Title: Homo sapiens LYPD2 Ly6/PLAUR domain-containing protein 2

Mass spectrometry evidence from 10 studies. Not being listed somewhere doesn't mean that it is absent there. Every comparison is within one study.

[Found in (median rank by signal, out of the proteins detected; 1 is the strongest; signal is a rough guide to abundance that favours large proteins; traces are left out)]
* tear fluid | rank 340 of 2700 (4 studies, 240 to 410)
* nasal epithelium ALI culture | rank 1200 of 4300 (1 study)
* urine | rank 880 of 2200 (3 studies, 400 to 960)
* nasal epithelium ALI culture (Homo sapiens with Severe acute respiratory syndrome coronavirus 2) | rank 1300 of 4300 (1 study)

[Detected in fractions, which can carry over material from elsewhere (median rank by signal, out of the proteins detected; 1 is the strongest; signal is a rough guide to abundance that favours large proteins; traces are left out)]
* amniotic fluid, extracellular vesicles | rank 150 of 4100 (2 studies, 100 to 200)